Title: MAPK13 (Mitogen-activated protein kinase 13), Sus scrofa

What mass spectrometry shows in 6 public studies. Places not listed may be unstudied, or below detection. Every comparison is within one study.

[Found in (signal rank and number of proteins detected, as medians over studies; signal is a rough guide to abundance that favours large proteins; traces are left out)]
  pancreatic ductal organoids | no. 2800 of 8300 (1 study)
  pancreas | no. 2800 of 6500 (2 studies, 2800 to 2900)
  jejunum | no. 2100 of 3500 (1 study)
  pituitary gland | no. 2900 of 6400 (1 study)
  endometrium | no. 3400 of 5100 (1 study)